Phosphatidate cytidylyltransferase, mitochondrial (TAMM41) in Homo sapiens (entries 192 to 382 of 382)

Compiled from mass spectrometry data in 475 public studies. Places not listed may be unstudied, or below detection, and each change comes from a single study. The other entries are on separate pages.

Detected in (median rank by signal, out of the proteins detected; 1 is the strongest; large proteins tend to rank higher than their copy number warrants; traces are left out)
  DAOY cells; rank 3700 of 5900 (2 studies, 2700 to 4600)
  HFF-1 cells (Homo sapiens with Human betaherpesvirus 5); rank 3400 of 5100 (1 study)
  RKO cells; rank 4000 of 7100 (4 studies, 3500 to 4200)
  liver metastasis; rank 4000 of 7000 (1 study)
  mobilized peripheral blood CD34+ cells; rank 4400 of 8300 (1 study)
  293T cells; rank 4200 of 7600 (1 study)
  293T cells (Homo sapiens with Severe acute respiratory syndrome coronavirus 2); rank 4200 of 7600 (1 study)
  SET-2 cells; rank 3700 of 5900 (1 study)
  U2OS cells; rank 4300 of 8000 (5 studies, 1900 to 5900)
  A375R cells; rank 3600 of 5600 (1 study)
  EGI-1 cells; rank 3700 of 5800 (1 study)
  CD4+ CAR-T cells; rank 3500 of 5100 (1 study)
  HT-1080 cells; rank 4500 of 8500 (2 studies, 3800 to 5100)
  OECM-1 cells; rank 4000 of 6700 (1 study)
  SKOV3-IP1 cells; rank 3900 of 6300 (1 study)
  prostate cancer organoids; rank 4100 of 7100 (1 study)
  kidney cortex; rank 3900 of 6200 (1 study)
  kidney; rank 3900 of 6400 (1 study)
  SKM-1 cells; rank 3800 of 6000 (1 study)
  neural progenitor cells; rank 4200 of 7500 (2 studies, 4000 to 4500)
  exocrine pancreas; rank 4000 of 6700 (1 study)
  THP-1 macrophages; rank 3700 of 5600 (1 study)
  Huh7 cells; rank 4300 of 7500 (8 studies, middle half 4000 to 5000)
  embryonic stem cells; rank 4400 of 8000 (4 studies, 3500 to 5600)
  brain; rank 3700 of 5500 (2 studies, 3100 to 4200)
  cultured cancer cells; rank 4500 of 8300 (1 study)
  gastric cancer cell lines; rank 4300 of 7500 (1 study)
  K029A cells; rank 4000 of 6600 (1 study)
  HCT116 cells; rank 4100 of 6700 (15 studies, middle half 3500 to 4300)
  leukemic stem/progenitor cells; rank 4400 of 7800 (1 study)
  A549 cells (Homo sapiens with Influenza B virus); rank 3600 of 5300 (1 study)
  SCaBER cells; rank 3700 of 5400 (1 study)
  Huh7 cells (Homo sapiens with Severe acute respiratory syndrome coronavirus 2); rank 4400 of 7600 (1 study)
  placenta barrier model; rank 4200 of 7000 (1 study)
  synovial fibroblasts; rank 3900 of 6000 (1 study)
  SNU-C5 cells (Homo sapiens with Escherichia coli); rank 4800 of 9100 (1 study)
  thoracic aorta; rank 4200 of 6800 (1 study)
  osteosarcoma cells; rank 4300 of 7100 (1 study)
  intestinal organoid monolayers (Homo sapiens with microbial community); rank 4000 of 6300 (1 study)
  valve interstitial cells; rank 4400 of 7600 (1 study)
  VL-17A cells; rank 4000 of 6100 (1 study)
  LX-2 cells; rank 4400 of 7300 (2 studies, 4100 to 4600)
  enteroids; rank 4100 of 6300 (1 study)
  Kasumi-1 cells; rank 3900 of 5900 (1 study)
  HEL92.1.7 cells; rank 3900 of 5800 (1 study)
  JJN-3 cells; rank 4700 of 8400 (1 study)
  SD-1 cells; rank 3900 of 5700 (1 study)
  SNU-C5 cells; rank 4600 of 8000 (1 study)
  SW620 cells; rank 4400 of 7200 (2 studies, 3500 to 5300)
  kidney tubulointerstitium; rank 4300 of 6800 (1 study)
  medulloblastoma; rank 4700 of 8200 (1 study)
  SH-SY5Y cells; rank 4900 of 8700 (7 studies, 3500 to 6400)
  RC-K8 cells; rank 4600 of 7800 (1 study)
  bone marrow mesenchymal stem cells; rank 4400 of 7100 (1 study)
  VCaP cells; rank 4100 of 6300 (2 studies, 3700 to 4600)
  KG-1a cells; rank 4100 of 6000 (1 study)
  COR-L24 cells; rank 4800 of 8500 (1 study)
  dermal microvascular endothelial cells; rank 4200 of 6500 (1 study)
  MFM223 and MDA-MB-231 cells; rank 4400 of 6900 (1 study)
  medulloblastoma tumor; rank 4800 of 8300 (1 study)
  jejunal enteroids; rank 4300 of 6700 (1 study)
  iPSC-derived neuronal cells; rank 4600 of 7600 (1 study)
  MDA-MB-468 cells; rank 4900 of 8800 (2 studies, 4500 to 5400)
  cultured adipocytes; rank 4100 of 6000 (1 study)
  foreskin fibroblasts; rank 5000 of 9000 (1 study)
  SIG-M5 cells; rank 4100 of 5800 (1 study)
  NCI-H929 cells; rank 4900 of 8500 (1 study)
  Hep3B2.1-7 cells; rank 4300 of 6600 (1 study)
  GAMG cells; rank 4300 of 6600 (1 study)
  ARPE-19 cells; rank 4900 of 8300 (1 study)
  NCI-H1975 cells; rank 4800 of 7900 (1 study)
  iPSC-derived astrocytes (Homo sapiens with JC polyomavirus); rank 4700 of 7600 (1 study)
  pancreas; rank 4200 of 6200 (1 study)
  Ishikawa cells; rank 4400 of 6800 (1 study)
  H1299 cells; rank 4700 of 7500 (2 studies, 4100 to 5300)
  renal proximal tubular epithelial cells (Homo sapiens with BK polyomavirus); rank 4300 of 6400 (1 study)
  colon cancer cells; rank 4200 of 6100 (1 study)
  colon goblet cells; rank 4500 of 6800 (1 study)
  EBC-1 cells; rank 4600 of 7100 (1 study)
  giant cell tumor of bone cells; rank 4600 of 7000 (1 study)
  HFFF-TERT fibroblasts (Homo sapiens with Human betaherpesvirus 5); rank 4300 of 6200 (1 study)
  mesenchymal stem cells; rank 4500 of 6800 (1 study)
  renal proximal tubular epithelial cells; rank 4400 of 6400 (1 study)
  HaCaT cells; rank 5300 of 9000 (2 studies, 5000 to 5500)
  urothelial cells; rank 4900 of 7500 (1 study)
  patient-derived tumoroids; rank 4600 of 6600 (1 study)
  osteoblasts; rank 4700 of 7100 (1 study)
  SNU-423 cells; rank 4600 of 6600 (1 study)
  liver sinusoidal endothelial cells; rank 4700 of 6800 (1 study)
  microglia; rank 4800 of 7200 (1 study)
  H441 cells; rank 4900 of 7600 (1 study)
  SK-MEL-2 cells; rank 5100 of 8000 (1 study)
  urothelial cells (Homo sapiens with BK polyomavirus); rank 5000 of 7500 (1 study)
  HT-29 cells; rank 5500 of 9100 (3 studies, 4200 to 6100)
  glioblastoma cells; rank 5400 of 8700 (2 studies, 4300 to 6400)
  lung; rank 5700 of 9800 (2 studies, 5000 to 6400)
  TT cells; rank 5200 of 8100 (1 study)
  Flp-In 293 cells; rank 5100 of 7700 (1 study)
  hESC-derived organoids; rank 5000 of 7200 (1 study)
  Ewing sarcoma cells; rank 5100 of 7300 (1 study)
  HMy2.C1R cells; rank 5400 of 7700 (1 study)
  ovarian tumor; rank 6000 of 8900 (1 study)

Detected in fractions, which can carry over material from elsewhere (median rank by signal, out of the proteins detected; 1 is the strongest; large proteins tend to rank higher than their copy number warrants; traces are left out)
  K562 cells, mitochondria; rank 320 of 3100 (1 study)
  HAP1 cells, mitochondria; rank 470 of 2700 (1 study)
  HEK293T cells, mitochondria; rank 620 of 2800 (3 studies, 420 to 820)
  HEK293 cells, mitochondria; rank 660 of 2800 (4 studies, 430 to 1400)
  angular gyrus, Sarkosyl-soluble fraction; rank 1100 of 4000 (1 study)

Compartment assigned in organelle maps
  mitochondrion; NCI-H1568 cells, NCI-H1975 cells, NCI-H2009 cells, Flp-In 293 cells, MRC-5 cells, fibroblasts, U2OS cells, HEK293 cells, SGBS adipocytes, iNeurons, A549 cells

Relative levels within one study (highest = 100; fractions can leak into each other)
  LCC2 cells 100, HCC1937 cells 100, MCF7 cells 65, HCC1954 cells 63, down to HCC1569 cells 39
  HCC2157 cells 100, HCC1937 cells 80, HCC1599 cells 76, MDA-MB-231 cells 67, down to MDA-MB-453 cells 53
  RS4;11 cells cell surface 100, EBV B lymphoblastoid cells cell surface 41, SUP-B15 cells cell surface 26, REH cells cell surface 20, down to BV-173 cells cell surface 10
  HL-60 cells 100, PLB-985 cells 55, KG-1 cells 53, U-937 cells 46, down to OCI-AML3 cells 6
  G-361 cells 100, A375 cells 80, SH-4 cells 76, RPMI-7951 cells 75, down to SK-MEL-3 cells 46
  MN-60 cells 100, RPMI-8402 cells 62, MHH-CALL-2 cells 51, COG-LL-402h cells 50, down to 697 cells 22
  KYSE-270 cells 100, SU.86.86 cells 83, COR-L24 cells 39, TT cells 24
  SNU-182 cells 100, HepG2 cells 72, HuH-1 cells 47, SNU-387 cells 38, down to HLF cells 11
  K562 cells 100, MCF7 cells 67, Jurkat cells 66, NCI-H1975 cells 59, down to NCI-H2030 cells 16
  SNU-182 cells 100, HepG2 cells 72, HuH-1 cells 47, SNU-387 cells 38, down to PH5CH-LTm cells 6
  fractions of MDA-MB-231 cells: motile vesicles 100, blebbisomes 82, large extracellular vesicles 13, small extracellular vesicles 2

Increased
  22Rv1 prostate cancer cells vs benign RWPE-1 cells, both in MEM, in human 22Rv1 prostate cancer cells vs human RWPE-1 benign prostate epithelial cells: 2.7-fold (n=3)
  TGS1 knockdown vs control shRNA, in human acute myeloid leukaemia cells: 1.5-fold (n=3)
  colorectal cancer tumor vs adjacent normal tissue, in colon tissue from colorectal cancer patients: 1.5-fold (n=45)
  cortical organoids (IDMA medium) vs undifferentiated iPSCs, in 10-week cortical organoids differentiated from human induced pluripotent stem cells vs human induced pluripotent stem cells (UCLiOO017-A-1 line): 2.3-fold (n=3)
  cortical organoids (BrainPhys medium) vs undifferentiated iPSCs, in 10-week cortical organoids differentiated from human induced pluripotent stem cells vs human induced pluripotent stem cells (UCLiOO017-A-1 line): 2-fold (n=3)
  rosiglitazone vs solvent control, in adipocytes differentiated in culture from stromal vascular fraction cells of human subcutaneous adipose tissue: 1.9-fold (n=7)
  CB039 (24 h) vs DMSO, in human HCT-116 colon cancer cells: 1.7-fold (n=4)
  indisulam (24 h) vs DMSO, in human HCT116 cells: 1.8-fold (n=6)
  narciclasine (24 h) vs DMSO, in human HMC3 microglial cells: 1.5-fold (n=3)
  Inflachromene (5 days) vs untreated, in proliferative early-passage human IMR90 lung fibroblasts: 1.5-fold (n=3)
  day 4 vs day 0 of neuronal differentiation, in H9 human embryonic stem cells differentiating into induced neurons by NGN2 induction: 1.5-fold (n=2)
  day 6 vs day 0 of neuronal differentiation, in H9 human embryonic stem cells differentiating into induced neurons by NGN2 induction: 1.6-fold (n=2)
  day 8 vs day 0 of neuronal differentiation, in H9 human embryonic stem cells differentiating into induced neurons by NGN2 induction: 1.5-fold (n=2)
  day 10 vs day 0 of neuronal differentiation, in H9 human embryonic stem cells differentiating into induced neurons by NGN2 induction: 1.6-fold (n=2)
  day 12 vs day 0 of neuronal differentiation, in H9 human embryonic stem cells differentiating into induced neurons by NGN2 induction: 1.5-fold (n=2)
  day 14 of neuronal induction vs undifferentiated iPSCs, in human iPSC-derived cells carrying doxycycline-inducible NGN2, cultured feeder-free: 1.7-fold (n=3)
  iPSC 201B7 vs parental dermal fibroblasts, in human induced pluripotent stem cells 201B7 vs human dermal fibroblasts HDF1388 in culture: 2.2-fold (n=3)
  day 5 vs day 0 of doxycycline-induced NGN3 differentiation, in human NGN3-inducible iPSC-derived neurons (NGN3m line) differentiated in culture: 1.9-fold (n=3)
  day 5 vs day 3 of doxycycline-induced NGN3 differentiation, in human NGN3-inducible iPSC-derived neurons (NGN3m line) differentiated in culture: 2-fold (n=3)
  HSV-1 (MOI 1, 5 days) vs mock infection, in human iPSC-derived (KOLF2.1J) neurons differentiated for 21 days: 1.5-fold (n=3)
  day 7 of differentiation vs day 0 iPSCs, in human Ff-I01 iPSCs differentiated into hepatocyte-like cells in 2D culture: 1.8-fold (n=3)
  day 9 of differentiation vs day 0 iPSCs, in human Ff-I01 iPSCs differentiated into hepatocyte-like cells in 2D culture: 1.8-fold (n=3)
  day 11 of differentiation vs day 0 iPSCs, in human Ff-I01 iPSCs differentiated into hepatocyte-like cells in 2D culture: 1.7-fold (n=3)
  day 13 of differentiation vs day 0 iPSCs, in human Ff-I01 iPSCs differentiated into hepatocyte-like cells in 2D culture: 1.6-fold (n=3)
  day 17 of differentiation vs day 0 iPSCs, in human Ff-I01 iPSCs differentiated into hepatocyte-like cells in 2D culture: 1.5-fold (n=2)
  chronic BRAF-inhibitor resistant vs parental, both DMSO-treated, in human K029A melanoma cells: 2.3-fold (n=3)
  PMA vs untreated, in SNORD127-inactivated cells, in human K562 cells with SNORD127 gene inactivated: 1.6-fold (n=3)
  imatinib-resistant ImR vs parental K562, both drug-free, in human K562 chronic myeloid leukemia cells and their imatinib-resistant derivative ImR: 1.5-fold (n=4)
  differentiation day 1 (24 h) vs proliferating myoblasts (day -1), in immortalized human KM155C25 skeletal muscle satellite cells: 1.3-fold (n=3)
  differentiation day 2 (48 h) vs proliferating myoblasts (day -1), in immortalized human KM155C25 skeletal muscle satellite cells: 1.4-fold (n=3)
  differentiation day 3 (72 h) vs proliferating myoblasts (day -1), in immortalized human KM155C25 skeletal muscle satellite cells: 1.5-fold (n=3)
  differentiation day 4 (96 h) vs proliferating myoblasts (day -1), in immortalized human KM155C25 skeletal muscle satellite cells: 1.4-fold (n=3)
  LNCaP prostate cancer cells vs benign RWPE-1 cells, both in MEM, in human LNCaP prostate cancer cells vs human RWPE-1 benign prostate epithelial cells: 3-fold (n=3)
  tamoxifen-resistant (TAMR) vs parental, both serum-starved and unstimulated, in human MCF7 breast cancer cells: 1.6-fold (n=3)
  tamoxifen-resistant (TAMR) cells with 4-hydroxytamoxifen vs parental cells in normal medium, in human MCF7 breast cancer cells: 1.5-fold (n=3)
  PC3 prostate cancer cells vs benign RWPE-1 cells, both in MEM, in human PC3 prostate cancer cells vs human RWPE-1 benign prostate epithelial cells: 1.7-fold (n=3)
  fragile X syndrome vs control, in neurons differentiated from human pluripotent stem cells: 1.6-fold (n=4)
  ZNF217 knockout vs wild type, in human RC-K8 lymphoma cell clones: 1.5-fold (n=4)
  retinoic acid in 10% FBS for 6 days vs undifferentiated, in human SH-SY5Y neuroblastoma cells: quantified only in high RA d6 (n=3)
  retinoic acid then retinoic acid plus TPA in 10% FBS for 6 days vs undifferentiated, in human SH-SY5Y neuroblastoma cells: quantified only in high RA/TPA d6 (n=3)
  differentiation for 10 days vs undifferentiated, wild type, in human SH-SY5Y neuroblastoma cells: 2.2-fold (n=3)
  long-term endurance training vs untrained, in men, in vastus lateralis skeletal muscle of adult men: 1.3-fold (n=9)
  PMA-differentiated M0 macrophages vs undifferentiated THP-1 monocytes, in PMA-differentiated human THP-1 macrophages vs human THP-1 cells: 2.2-fold (n=3)
  2% DMSO vs N2B27 medium without DMSO, in human naive pluripotent stem cells differentiated in 2D culture toward trophectoderm: 1.6-fold
  100 mM ethanol for 48 h vs untreated, in human VL-17A cells (HepG2 derivative overexpressing alcohol dehydrogenase and CYP2E1): 1.5-fold (n=5)
  TA shRNA knockdown vs wild type (10 days), in human WaGa Merkel cell carcinoma cells: 2-fold (n=3)

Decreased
  dBET6-resistant vs parental, in human A1847 ovarian cancer cells: 1.7-fold (n=4)
  hESC-macrophage engraftment vs no macrophages, day 3, in engineered cardiac microtissues from human embryonic stem cell-derived cardiomyocytes and fibroblasts: 2-fold (n=7)
  hESC-macrophage engraftment vs no macrophages, day 14, in engineered cardiac microtissues from human embryonic stem cell-derived cardiomyocytes and fibroblasts: 2-fold (n=9)
  COX6B1 knockout vs wild type, in human HEK293 cells: 2.6-fold (n=3)
  day 11 vs day 7 of culture, in human hematopoietic stem cells cultured ex vivo: quantified only in Day 7 (n=4)
  25 µM mitragynine (24 h) vs DMSO vehicle, in human HT-29 colorectal adenocarcinoma cells: 2-fold (n=5)
  50 µM mitragynine (24 h) vs DMSO vehicle, in human HT-29 colorectal adenocarcinoma cells: 1.6-fold (n=5)
  STAU1 knockdown vs control, in human RD embryonal rhabdomyosarcoma cells: 2.2-fold (n=3)
  day 8 vs day 0 of neuronal induction, 2D culture, in human ReNcell neural stem cells differentiated into neurons: 1.4-fold (n=2)
  day 18 vs day 0 of neuronal induction, 2D culture, in human ReNcell neural stem cells differentiated into neurons: 1.3-fold (n=2)
  MZ1-resistant vs parental, in human SUM159 breast cancer cells: 1.7-fold (n=4)

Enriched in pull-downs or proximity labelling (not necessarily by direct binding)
  MTS-APEX2 labelling pull-down vs negative control, in streptavidin pull-downs of biotin-labelled proteins from human HEK293 cells expressing mitochondrial matrix-targeted APEX2: quantified only in MTS-APEX2 (n=3)
  PLD3-FLAG pull-down vs untagged PLD3 control, in anti-FLAG pull-downs from human HEK293T cells co-expressing PLD3 and FICD: quantified only in PLD3-FLAG bait (n=3)
  EMC1-myc (Bpa variants) pull-down vs empty vector control, in anti-myc pull-downs from human HEK293T cells: 3-fold (n=4)
  AFG3L2-His pull-down vs cells without His-tagged bait, in anti-His pull-downs from human HEK293T Flp-In T-REx cells after DSP cross-linking and digitonin lysis: 4.9-fold (n=4)
  AFG3L2 E408Q-His pull-down vs cells without His-tagged bait, in anti-His pull-downs from human HEK293T Flp-In T-REx cells after DSP cross-linking and digitonin lysis: 4.4-fold (n=4)
  GFP-TSPN6 pull-down vs GFP alone, in anti-GFP pull-downs from human MCF-7 cells overexpressing GFP-tagged proteins vs anti-GFP pull-downs from human MCF-7 cells overexpressing GFP: quantified only in GFP-TSPN6 (n=4)
  STAT1-TurboID vs TurboID-GFP, no IFN-α2, in streptavidin pull-downs of biotinylated proteins from human MRC-5/hTERT lung fibroblasts expressing TurboID fusions: quantified only in STAT1 0 min (n=3)
  STAT1-TurboID vs TurboID-GFP, both with IFN-α2 for 20 min, in streptavidin pull-downs of biotinylated proteins from human MRC-5/hTERT lung fibroblasts expressing TurboID fusions: quantified only in STAT1 20 min (n=3)

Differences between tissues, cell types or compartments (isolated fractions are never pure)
  density fraction 7 (mitochondria-enriched EVs) vs fraction 4 (endo-lysosomal-enriched EVs), in extracellular vesicles isolated by density gradient from postmortem brain tissue of individuals with Alzheimer's disease: 13-fold higher (n=8)
  membrane/organelle fraction vs cytosol, resting cells, in Homo sapiens CD4+ T cells: 2.6-fold higher (n=3)
  immortalized HCMEC/D3 cells vs primary HBMVEC, in Homo sapiens: 2.7-fold lower (n=3)
  nuclear fraction vs cytoplasmic fraction, in Homo sapiens HEK293F cells: 3-fold lower (n=4)
  HepG2 cells vs PH5CH hepatocytes, in Homo sapiens: 2.6-fold higher (n=3)
  MoVes vs small EVs, in extracellular vesicles from human MDA-MB-231 breast cancer cells: 45-fold higher (n=3)
  RS4;11 B-ALL cells vs EBV B lymphoblastoid cells, in Homo sapiens cell surface: 2.4-fold higher (n=3)